## Human acute myeloid leukemia blasts sorted from the bone marrow of patient-derived xenograft mice (rows 1–240 of 1924)

Bone marrow or blood mononuclear cells from children with acute myeloid leukemia were injected into immunodeficient NSG mice. When the mice developed overt leukemia, their long bones were flushed and the human leukemic cells were sorted by human CD45 and CD33 before whole-cell protein analysis. The study asks how bone marrow stromal cells help leukemic cells sustain the high protein synthesis needed to survive chemotherapy and relapse.

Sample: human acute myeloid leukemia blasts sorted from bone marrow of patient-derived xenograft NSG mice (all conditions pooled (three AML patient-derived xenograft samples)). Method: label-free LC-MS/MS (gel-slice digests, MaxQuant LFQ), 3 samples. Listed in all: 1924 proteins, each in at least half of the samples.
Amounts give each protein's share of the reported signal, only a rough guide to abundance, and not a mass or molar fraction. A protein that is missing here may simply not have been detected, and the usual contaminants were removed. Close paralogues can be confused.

| Symbol | Protein | Amount (%) | Found in |
| --- | --- | --- | --- |
| ACTG1 | Actin, cytoplasmic 2 | 5.6 | 3/3 |
| LYZ | Lysozyme C | 3.8 | 3/3 |
| PPIA | Peptidyl-prolyl cis-trans isomerase A | 1.7 | 3/3 |
| GAPDH | Glyceraldehyde-3-phosphate dehydrogenase | 1.6 | 3/3 |
| VIM | Vimentin | 1.5 | 3/3 |
| ENO1 | Alpha-enolase | 1.4 | 3/3 |
| PFN1 | Profilin-1 | 1.1 | 3/3 |
| HSP90AA1 | Heat shock protein HSP 90-alpha | 1.1 | 3/3 |
| EEF1A1/EEF1A1P5 | Elongation factor 1-alpha 1 | 1.1 | 3/3 |
| GSTP1 | Glutathione S-transferase P | 1.1 | 3/3 |
| CFL1 | Cofilin-1 | 1 | 3/3 |
| LCP1 | Plastin-2 | 0.97 | 3/3 |
| CAT | Catalase | 0.87 | 3/3 |
| PKM | Pyruvate kinase PKM | 0.82 | 3/3 |
| Ywhae | 14-3-3 protein epsilon | 0.67 | 3/3 |
| PGK1 | Phosphoglycerate kinase 1 | 0.66 | 3/3 |
| YWHAB | 14-3-3 protein beta/alpha | 0.58 | 3/3 |
| TPI1 | Triosephosphate isomerase | 0.56 | 3/3 |
| TALDO1 | Transaldolase | 0.55 | 3/3 |
| MPO | Myeloperoxidase | 0.52 | 3/3 |
| TUBA1B | Tubulin alpha-1B chain | 0.5 | 3/3 |
| YWHAZ | 14-3-3 protein zeta/delta | 0.49 | 3/3 |
| CTSG | Cathepsin G | 0.46 | 3/3 |
| ALDOA | Fructose-bisphosphate aldolase A | 0.44 | 3/3 |
| NME2 | Nucleoside diphosphate kinase B | 0.44 | 3/3 |
| HSPA8 | Heat shock cognate 71 kDa protein | 0.44 | 3/3 |
| MSN | Moesin | 0.43 | 3/3 |
| SERPINB1 | Leukocyte elastase inhibitor | 0.43 | 3/3 |
| ARHGDIB | Rho GDP-dissociation inhibitor 2 | 0.42 | 3/3 |
| HSP90AB1 | Heat shock protein HSP 90-beta | 0.4 | 3/3 |
| H2bc18/Hist1h2bp/H2bc12/… | Histone H2B type 2-B | 0.39 | 3/3 |
| Rac2 | Ras-related C3 botulinum toxin substrate 2 | 0.39 | 3/3 |
| MYH9 | Myosin-9 | 0.39 | 3/3 |
| Hnrnpa1 | Heterogeneous nuclear ribonucleoprotein A1 | 0.38 | 3/3 |
| Tubb4b | Tubulin beta-4B chain | 0.37 | 3/3 |
| MT-CO2 | Cytochrome c oxidase subunit 2 | 0.35 | 3/3 |
| TKT | Transketolase | 0.35 | 3/3 |
| CORO1A | Coronin-1A | 0.34 | 3/3 |
| LDHA | L-lactate dehydrogenase A chain | 0.33 | 3/3 |
| HNRNPU | Heterogeneous nuclear ribonucleoprotein U | 0.33 | 3/3 |
| LDHB | L-lactate dehydrogenase B chain | 0.33 | 3/3 |
| SFN | 14-3-3 protein sigma | 0.33 | 2/3 |
| Tubb5 | Tubulin beta-5 chain | 0.31 | 3/3 |
| GANAB | Neutral alpha-glucosidase AB | 0.31 | 3/3 |
| PTBP1 | Polypyrimidine tract-binding protein 1 | 0.29 | 3/3 |
| HNRNPD | Heterogeneous nuclear ribonucleoprotein D0 | 0.28 | 3/3 |
| H2AC14/H2AC12/H2AJ/… | Histone H2A type 1-J | 0.28 | 3/3 |
| PPIB | Peptidyl-prolyl cis-trans isomerase B | 0.27 | 3/3 |
| HSPD1 | 60 kDa heat shock protein, mitochondrial | 0.26 | 3/3 |
| FLNA | Filamin-A | 0.26 | 3/3 |
| ATP5F1A | ATP synthase F(1) complex subunit alpha, mitochondrial | 0.25 | 3/3 |
| HSP90B1 | Endoplasmin | 0.25 | 3/3 |
| HNRNPC/HNRNPCL4/HNRNPCL1/… | Heterogeneous nuclear ribonucleoproteins C1/C2 | 0.25 | 3/3 |
| ATP5F1B | ATP synthase F(1) complex subunit beta, mitochondrial | 0.25 | 3/3 |
| RAB6A | Ras-related protein Rab-6A | 0.24 | 3/3 |
| CALR | Calreticulin | 0.24 | 3/3 |
| RPS27A/UBA52/UBB/… | Ubiquitin-ribosomal protein eS31 fusion protein | 0.24 | 3/3 |
| HMGB1 | High mobility group protein B1 | 0.24 | 3/3 |
| Pgam1 | Phosphoglycerate mutase 1 | 0.23 | 3/3 |
| MDH2 | Malate dehydrogenase, mitochondrial | 0.23 | 3/3 |
| EEF2 | Elongation factor 2 | 0.23 | 3/3 |
| HNRNPA2B1 | Heterogeneous nuclear ribonucleoproteins A2/B1 | 0.23 | 3/3 |
| S100A8 | Protein S100-A8 | 0.23 | 3/3 |
| S100A9 | Protein S100-A9 | 0.23 | 3/3 |
| FTL | Ferritin light chain | 0.23 | 3/3 |
| TLN1 | Talin-1 | 0.22 | 3/3 |
| RAN | GTP-binding nuclear protein Ran | 0.22 | 3/3 |
| PEBP1 | Phosphatidylethanolamine-binding protein 1 | 0.21 | 3/3 |
| Arf1/Arf3/Arf2 | ADP-ribosylation factor 1 | 0.21 | 3/3 |
| Snrpd1 | Small nuclear ribonucleoprotein Sm D1 | 0.21 | 3/3 |
| PTPN6 | Tyrosine-protein phosphatase non-receptor type 6 | 0.21 | 3/3 |
| AK2 | Adenylate kinase 2, mitochondrial | 0.21 | 3/3 |
| Rps13 | Small ribosomal subunit protein uS15 | 0.21 | 3/3 |
| HSPA5 | Endoplasmic reticulum chaperone BiP | 0.21 | 3/3 |
| PRDX1 | Peroxiredoxin-1 | 0.2 | 3/3 |
| S100A4 | Protein S100-A4 | 0.2 | 3/3 |
| CLIC1 | Chloride intracellular channel protein 1 | 0.2 | 3/3 |
| H4c1 | Histone H4 | 0.2 | 3/3 |
| CAP1 | Adenylyl cyclase-associated protein 1 | 0.19 | 3/3 |
| ARHGDIA | Rho GDP-dissociation inhibitor 1 | 0.19 | 3/3 |
| Rps8 | Small ribosomal subunit protein eS8 | 0.19 | 3/3 |
| COX4I1 | Cytochrome c oxidase subunit 4 isoform 1, mitochondrial | 0.19 | 3/3 |
| Hnrnpk | Heterogeneous nuclear ribonucleoprotein K | 0.19 | 3/3 |
| Rpl11 | Large ribosomal subunit protein uL5 | 0.18 | 3/3 |
| ANXA1 | Annexin A1 | 0.18 | 3/3 |
| H3C15/H3-4/H3-3A/… | Histone H3.2 | 0.18 | 3/3 |
| IDH1 | Isocitrate dehydrogenase [NADP] cytoplasmic | 0.18 | 3/3 |
| RPL7 | Large ribosomal subunit protein uL30 | 0.18 | 3/3 |
| SLC25A6/SLC25A4 | ADP/ATP translocase 3 | 0.18 | 3/3 |
| RBMX/RBMXL1 | RNA-binding motif protein, X chromosome | 0.18 | 3/3 |
| RPS10/RPS10P5 | Small ribosomal subunit protein eS10 | 0.18 | 3/3 |
| NCL | Nucleolin | 0.17 | 3/3 |
| CDC42 | Cell division control protein 42 homolog | 0.17 | 3/3 |
| Arpc4 | Actin-related protein 2/3 complex subunit 4 | 0.17 | 3/3 |
| GPI | Glucose-6-phosphate isomerase | 0.17 | 3/3 |
| RPL18 | Large ribosomal subunit protein eL18 | 0.17 | 3/3 |
| Rps25 | Small ribosomal subunit protein eS25 | 0.17 | 3/3 |
| Rab10 | Ras-related protein Rab-10 | 0.17 | 3/3 |
| CANX | Calnexin | 0.16 | 3/3 |
| Rps7 | Small ribosomal subunit protein eS7 | 0.16 | 3/3 |
| Rps20 | Small ribosomal subunit protein uS10 | 0.16 | 3/3 |
| H1-4 | Histone H1.4 | 0.16 | 3/3 |
| SH3BGRL3 | SH3 domain-binding glutamic acid-rich-like protein 3 | 0.16 | 3/3 |
| WDR1 | WD repeat-containing protein 1 | 0.16 | 3/3 |
| Rpl23a | Large ribosomal subunit protein uL23 | 0.16 | 3/3 |
| Rps15a | Small ribosomal subunit protein uS8 | 0.16 | 3/3 |
| PGD | 6-phosphogluconate dehydrogenase, decarboxylating | 0.16 | 3/3 |
| P4HB | Protein disulfide-isomerase | 0.15 | 3/3 |
| Rps18 | Small ribosomal subunit protein uS13 | 0.15 | 3/3 |
| Eif5a | Eukaryotic translation initiation factor 5A-1 | 0.15 | 3/3 |
| AHNAK | Neuroblast differentiation-associated protein AHNAK | 0.15 | 3/3 |
| SPN | Leukosialin | 0.15 | 3/3 |
| PRTN3 | Myeloblastin | 0.15 | 2/3 |
| RPS16 | Small ribosomal subunit protein uS9 | 0.15 | 3/3 |
| VDAC3 | Non-selective voltage-gated ion channel VDAC3 | 0.15 | 3/3 |
| PDIA3 | Protein disulfide-isomerase A3 | 0.15 | 3/3 |
| LMNB1 | Lamin-B1 | 0.15 | 3/3 |
| TPP1 | Tripeptidyl-peptidase 1 | 0.15 | 3/3 |
| NME1 | Nucleoside diphosphate kinase A | 0.15 | 3/3 |
| CCT3 | T-complex protein 1 subunit gamma | 0.15 | 3/3 |
| PLEK | Pleckstrin | 0.15 | 3/3 |
| VAMP8 | Vesicle-associated membrane protein 8 | 0.14 | 3/3 |
| Rpl27 | Large ribosomal subunit protein eL27 | 0.14 | 3/3 |
| HMGB2 | High mobility group protein B2 | 0.14 | 3/3 |
| PDIA6 | Protein disulfide-isomerase A6 | 0.14 | 3/3 |
| ANP32A | Acidic leucine-rich nuclear phosphoprotein 32 family member A | 0.14 | 3/3 |
| RPL27A | Large ribosomal subunit protein uL15 | 0.14 | 3/3 |
| Rpl22 | Large ribosomal subunit protein eL22 | 0.14 | 3/3 |
| TAGLN2 | Transgelin-2 | 0.13 | 3/3 |
| UBA1 | Ubiquitin-like modifier-activating enzyme 1 | 0.13 | 3/3 |
| ATP5PB | ATP synthase peripheral stalk subunit b, mitochondrial | 0.13 | 3/3 |
| Rps9 | Small ribosomal subunit protein uS4 | 0.13 | 3/3 |
| Rps14 | Small ribosomal subunit protein uS11 | 0.13 | 3/3 |
| CLTC | Clathrin heavy chain 1 | 0.13 | 3/3 |
| RPL21 | Large ribosomal subunit protein eL21 | 0.13 | 3/3 |
| PRDX6 | Peroxiredoxin-6 | 0.13 | 3/3 |
| SAMHD1 | Deoxynucleoside triphosphate triphosphohydrolase SAMHD1 | 0.13 | 2/3 |
| Rpl8 | Large ribosomal subunit protein uL2 | 0.13 | 3/3 |
| IDH2 | Isocitrate dehydrogenase [NADP], mitochondrial | 0.13 | 3/3 |
| HNRNPA3 | Heterogeneous nuclear ribonucleoprotein A3 | 0.13 | 3/3 |
| RPSA/RPSA2 | Small ribosomal subunit protein uS2 | 0.13 | 3/3 |
| RPL7A | Large ribosomal subunit protein eL8 | 0.13 | 3/3 |
| LGALS1 | Galectin-1 | 0.13 | 3/3 |
| RPS5 | Small ribosomal subunit protein uS7 | 0.13 | 3/3 |
| Rpl12 | Large ribosomal subunit protein uL11 | 0.12 | 3/3 |
| S100A6 | Protein S100-A6 | 0.12 | 3/3 |
| HLA-DRB1 | HLA class II histocompatibility antigen, DRB1 beta chain | 0.12 | 2/3 |
| Rps4x | Small ribosomal subunit protein eS4 | 0.12 | 3/3 |
| NPM1 | Nucleophosmin | 0.12 | 3/3 |
| Rpl31 | Large ribosomal subunit protein eL31 | 0.12 | 3/3 |
| Rab7a | Ras-related protein Rab-7a | 0.12 | 3/3 |
| RAB11B/RAB11A | Ras-related protein Rab-11B | 0.12 | 3/3 |
| HSPA1B/HSPA1A | Heat shock 70 kDa protein 1B | 0.12 | 3/3 |
| Eif4a1 | Eukaryotic initiation factor 4A-I | 0.12 | 3/3 |
| GMFG | Glia maturation factor gamma | 0.12 | 3/3 |
| Rack1 | Small ribosomal subunit protein RACK1 | 0.12 | 3/3 |
| RAP1B/RAP1BL | Ras-related protein Rap-1b | 0.12 | 3/3 |
| MIF | Macrophage migration inhibitory factor | 0.12 | 3/3 |
| RPS26/RPS26P11 | Small ribosomal subunit protein eS26 | 0.12 | 3/3 |
| Ube2n | Ubiquitin-conjugating enzyme E2 N | 0.12 | 3/3 |
| RPLP0/RPLP0P6 | Large ribosomal subunit protein uL10 | 0.12 | 3/3 |
| COTL1 | Coactosin-like protein | 0.11 | 3/3 |
| TRIM28 | Transcription intermediary factor 1-beta | 0.11 | 3/3 |
| Snrpd3 | Small nuclear ribonucleoprotein Sm D3 | 0.11 | 3/3 |
| ANXA6 | Annexin A6 | 0.11 | 3/3 |
| STMN1 | Stathmin | 0.11 | 3/3 |
| HLA-DRA | HLA class II histocompatibility antigen, DR alpha chain | 0.11 | 3/3 |
| YWHAQ | 14-3-3 protein theta | 0.11 | 3/3 |
| Rps23 | Small ribosomal subunit protein uS12 | 0.11 | 3/3 |
| ECH1 | Delta(3,5)-Delta(2,4)-dienoyl-CoA isomerase, mitochondrial | 0.11 | 3/3 |
| FSCN1 | Fascin | 0.11 | 3/3 |
| ADA2 | Adenosine deaminase 2 | 0.11 | 3/3 |
| Ywhag | 14-3-3 protein gamma | 0.11 | 3/3 |
| MYH14 | Myosin-14 | 0.11 | 2/3 |
| PRDX3 | Thioredoxin-dependent peroxide reductase, mitochondrial | 0.11 | 3/3 |
| RPLP1 | Large ribosomal subunit protein P1 | 0.11 | 3/3 |
| RAB1B/RAB1C | Ras-related protein Rab-1B | 0.11 | 3/3 |
| RPS3A | Small ribosomal subunit protein eS1 | 0.11 | 3/3 |
| ARPC5 | Actin-related protein 2/3 complex subunit 5 | 0.11 | 3/3 |
| SRP14 | Signal recognition particle 14 kDa protein | 0.11 | 3/3 |
| RNPEP | Aminopeptidase B | 0.11 | 3/3 |
| ACLY | ATP-citrate synthase | 0.11 | 3/3 |
| Rpl15 | Large ribosomal subunit protein eL15 | 0.11 | 3/3 |
| GSN | Gelsolin | 0.11 | 3/3 |
| PRDX5 | Peroxiredoxin-5, mitochondrial | 0.11 | 3/3 |
| RPL14 | Large ribosomal subunit protein eL14 | 0.11 | 3/3 |
| GDI2 | Rab GDP dissociation inhibitor beta | 0.11 | 3/3 |
| MDH1 | Malate dehydrogenase, cytoplasmic | 0.1 | 3/3 |
| Rpl19 | Large ribosomal subunit protein eL19 | 0.1 | 3/3 |
| PSMA1 | Proteasome subunit alpha type-1 | 0.1 | 3/3 |
| RPL4 | Large ribosomal subunit protein uL4 | 0.1 | 3/3 |
| FABP5 | Fatty acid-binding protein 5 | 0.1 | 3/3 |
| ACTR3 | Actin-related protein 3 | 0.1 | 3/3 |
| PARK7 | Parkinson disease protein 7 | 0.1 | 3/3 |
| HNRNPH1 | Heterogeneous nuclear ribonucleoprotein H | 0.1 | 3/3 |
| RPS3 | Small ribosomal subunit protein uS3 | 0.1 | 3/3 |
| LSP1 | Lymphocyte-specific protein 1 | 0.1 | 3/3 |
| ANXA2 | Annexin A2 | 0.1 | 3/3 |
| EZR | Ezrin | 0.099 | 3/3 |
| RPS2 | Small ribosomal subunit protein uS5 | 0.099 | 3/3 |
| HSPA9 | Stress-70 protein, mitochondrial | 0.099 | 3/3 |
| HLA-A | HLA class I histocompatibility antigen, A alpha chain | 0.099 | 3/3 |
| APRT | Adenine phosphoribosyltransferase | 0.099 | 3/3 |
| ARPC1B | Actin-related protein 2/3 complex subunit 1B | 0.098 | 3/3 |
| RPL13 | Large ribosomal subunit protein eL13 | 0.097 | 3/3 |
| RPL10A | Large ribosomal subunit protein uL1 | 0.097 | 3/3 |
| Vcp | Transitional endoplasmic reticulum ATPase | 0.097 | 3/3 |
| HADHA | Trifunctional enzyme subunit alpha, mitochondrial | 0.095 | 3/3 |
| Rpl17 | Large ribosomal subunit protein uL22 | 0.095 | 3/3 |
| CAPG | Macrophage-capping protein | 0.094 | 3/3 |
| PCBP1 | Poly(rC)-binding protein 1 | 0.093 | 3/3 |
| HLA-DPB1 | HLA class II histocompatibility antigen, DP beta 1 chain | 0.093 | 2/3 |
| GNAI2 | Guanine nucleotide-binding protein G(i) subunit alpha-2 | 0.093 | 3/3 |
| Rps19 | Small ribosomal subunit protein eS19 | 0.093 | 3/3 |
| EEF1G | Elongation factor 1-gamma | 0.092 | 3/3 |
| ALDOC | Fructose-bisphosphate aldolase C | 0.091 | 3/3 |
| KRT7 | Keratin, type II cytoskeletal 7 | 0.09 | 3/3 |
| SLC25A3 | Solute carrier family 25 member 3 | 0.09 | 3/3 |
| Rpl23 | Large ribosomal subunit protein uL14 | 0.089 | 3/3 |
| RPL28 | Large ribosomal subunit protein eL28 | 0.089 | 3/3 |
| Syncrip | Heterogeneous nuclear ribonucleoprotein Q | 0.089 | 3/3 |
| Rpl24 | Large ribosomal subunit protein eL24 | 0.089 | 3/3 |
| RPL13A | Large ribosomal subunit protein uL13 | 0.088 | 3/3 |
| VDAC2 | Non-selective voltage-gated ion channel VDAC2 | 0.088 | 3/3 |
| CTSD | Cathepsin D | 0.088 | 3/3 |
| KPNB1 | Importin subunit beta-1 | 0.088 | 3/3 |
| VASP | Vasodilator-stimulated phosphoprotein | 0.088 | 3/3 |
| RPL6 | Large ribosomal subunit protein eL6 | 0.087 | 3/3 |
| DTYMK | Thymidylate kinase | 0.087 | 3/3 |
| CAPZB | F-actin-capping protein subunit beta | 0.087 | 3/3 |
| ATP5PO | ATP synthase peripheral stalk subunit OSCP, mitochondrial | 0.087 | 3/3 |
| ACTN4 | Alpha-actinin-4 | 0.087 | 3/3 |
| TUFM | Elongation factor Tu, mitochondrial | 0.087 | 3/3 |
| RAB5C | Ras-related protein Rab-5C | 0.086 | 3/3 |
| CCT8 | T-complex protein 1 subunit theta | 0.086 | 3/3 |
| Rab14 | Ras-related protein Rab-14 | 0.086 | 3/3 |
| PYCARD | Apoptosis-associated speck-like protein containing a CARD | 0.086 | 3/3 |
| SND1 | Staphylococcal nuclease domain-containing protein 1 | 0.085 | 3/3 |
| SET | Protein SET | 0.085 | 3/3 |
| Actr2 | Actin-related protein 2 | 0.084 | 3/3 |

Alongside glycolytic enzymes, actin, profilin and cofilin, the most abundant proteins include the myeloid proteins lysozyme, myeloperoxidase, cathepsin G and leukocyte elastase inhibitor, as expected for myeloid blasts. The cells grew inside a mouse, and because human and mouse proteins share many identical peptides, some protein groups may combine signal from human blasts with a little residual host material.